## Actr1a (Alpha-centractin) in Rattus norvegicus

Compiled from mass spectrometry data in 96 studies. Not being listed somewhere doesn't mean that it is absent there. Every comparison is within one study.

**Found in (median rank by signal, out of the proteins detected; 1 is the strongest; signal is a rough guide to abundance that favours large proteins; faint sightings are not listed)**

- cultured neuronal cells | no. 370 of 6300 (1 study)
- cardiac fibroblasts | no. 260 of 2800 (1 study)
- oligodendrocyte precursor cells | no. 290 of 3400 (1 study)
- INS-1E cells | no. 420 of 6300 (2 studies, 290 to 550)
- trigeminal ganglion | no. 380 of 4800 (1 study)
- medial amygdala | no. 400 of 4500 (1 study)
- spinal cord | no. 500 of 5500 (4 studies, 300 to 800)
- INS-1 cells | no. 500 of 5000 (1 study)
- lung | no. 520 of 5100 (3 studies, 510 to 630)
- INS-1 832/13 cells | no. 420 of 3200 (1 study)
- PC12 cells | no. 460 of 3600 (3 studies, 440 to 590)
- heart ventricle | no. 360 of 2100 (1 study)
- atrial cardiomyocytes | no. 510 of 4400 (1 study)
- neocortex | no. 470 of 3300 (1 study)
- neurointermediate lobe of pituitary | no. 730 of 7400 (2 studies, 550 to 910)
- left atrium | no. 640 of 5600 (1 study)
- retina | no. 220 of 690 (1 study)
- cortical neurons | no. 490 of 3300 (2 studies, 330 to 660)
- right atrium | no. 690 of 5700 (1 study)
- cochlea | no. 420 of 2000 (1 study)
- testis | no. 510 of 3000 (4 studies, 450 to 820)
- cardiomyocytes | no. 570 of 3500 (4 studies, 340 to 1000)
- bone marrow mesenchymal stromal cells | no. 870 of 7300 (1 study)
- hippocampus | no. 700 of 4400 (9 studies, middle half 450 to 1000)
- NR8383 cells | no. 640 of 3700 (2 studies, 510 to 760)
- lateral septum | no. 650 of 3800 (1 study)
- brain | no. 570 of 2800 (7 studies, 220 to 860)
- astrocytes | no. 650 of 3700 (1 study)
- nucleus accumbens | no. 880 of 5900 (2 studies, 550 to 1200)
- cardiomyocyte-neuron co-culture | no. 610 of 2500 (1 study)
- left ventricle | no. 920 of 5400 (1 study)
- submandibular gland | no. 900 of 4700 (1 study)
- right ventricle | no. 770 of 3200 (2 studies, 590 to 950)
- prostate | no. 900 of 3900 (1 study)
- cerebellar white matter | no. 1000 of 4900 (1 study)
- skeletal muscle | no. 750 of 2600 (2 studies, 740 to 750)
- spleen | no. 760 of 2600 (1 study)
- kidney | no. 830 of 2900 (5 studies, 720 to 1300)
- cerebellum molecular layer | no. 1200 of 5100 (1 study)
- spinal dorsal horn | no. 680 of 1700 (1 study)
- cerebral cortex | no. 1000 of 3900 (1 study)
- heart left ventricle | no. 1000 of 3300 (3 studies, 660 to 1100)
- heart | no. 1100 of 3200 (10 studies, middle half 790 to 1300)
- R28 cells | no. 1300 of 4200 (1 study)
- NR8383 macrophages | no. 760 of 1300 (1 study)
- frontal cortex | no. 1700 of 5800 (2 studies, 740 to 2600)
- colon | no. 940 of 1800 (1 study)
- spermatids | no. 1600 of 4200 (1 study)
- C6 cells | no. 880 of 1300 (1 study)
- glomerulus | no. 1900 of 6200 (1 study)
- thymus | no. 1600 of 3800 (1 study)
- muscle | no. 960 of 1400 (1 study)
- spermatocytes | no. 1700 of 4300 (1 study)
- medial prefrontal cortex | no. 1700 of 4500 (1 study)
- RCS cells | no. 1500 of 3400 (1 study)
- ovary | no. 1300 of 2400 (1 study)
- Sertoli cells | no. 2000 of 4400 (1 study)
- kidney tubules | no. 2400 of 5900 (1 study)
- liver | no. 2200 of 3700 (7 studies, 1200 to 2800)
- primitive heart tube | no. 3400 of 7100 (1 study)
- heart primordium | no. 3500 of 7200 (1 study)

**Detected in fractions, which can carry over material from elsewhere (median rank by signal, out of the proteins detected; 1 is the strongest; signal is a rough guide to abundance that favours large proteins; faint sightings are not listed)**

- INS-1E cells, cytoplasm | no. 110 of 6800 (1 study)
- spermatids, manchette | no. 90 of 1700 (1 study)
- cultured neurons, membranes | no. 150 of 2300 (1 study)
- cultured neuronal cells, culture medium | no. 230 of 2900 (1 study)
- INS-1E cells, nucleus | no. 430 of 9300 (1 study)
- brain, synaptic vesicles | no. 270 of 3200 (1 study)
- prefrontal cortex, non-synaptic mitochondria | no. 180 of 960 (1 study)
- hippocampus, synaptoneurosomes | no. 420 of 3800 (1 study)
- prefrontal cortex, synaptosomes | no. 310 of 1800 (1 study)
- INS-1E cells, membranes | no. 800 of 9300 (1 study)
- cardiomyocytes, membranes and myofilaments | no. 380 of 1500 (1 study)
- PC12 cells, culture medium | no. 450 of 1900 (1 study)
- L6 myoblasts, membranes | no. 900 of 6200 (1 study)
- striatum, membranes | no. 570 of 2400 (1 study)

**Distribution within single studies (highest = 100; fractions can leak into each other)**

- brain 100, testis 56, lung 44, heart 28, down to liver 14
- brain 100, testis 71, kidney 41, liver 24
- fractions of INS-1E cells: cytoplasm 100, nucleus 41, whole 33, membranes 11

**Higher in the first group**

- heart tissue of rats; myocardial infarction vs sham operation, 15 days after operation: 1.7x (n=3)
- membrane-enriched fraction of rat L6 myoblast cell line differentiated into myotubes; 7-day myotubes vs undifferentiated myoblasts: 1.3x (n=3)

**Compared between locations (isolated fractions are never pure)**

- Rattus norvegicus brain; synaptic vesicle fraction vs synaptosome fraction: 8.9x lower (n=3)
- Rattus norvegicus; brain vs liver: 3.7x higher (n=3)
- Rattus norvegicus INS-1E cells; cytoplasm vs total lysate: 2.3x higher (n=3)
- Rattus norvegicus INS-1E cells; membrane fraction vs total lysate: 3.6x lower (n=3)
- Rattus norvegicus; liver vs brain: 7.5x lower (n=8, technical repeats)
- Rattus norvegicus; skeletal muscle vs liver, both fresh frozen: 1.5x higher (n=4)
- Rattus norvegicus; testis vs liver, both fresh frozen: 4.8x higher (n=4)
- Rattus norvegicus; testis vs kidney: 1.5x higher (n=4)
- Rattus norvegicus; testis vs liver: 2.6x higher (n=3)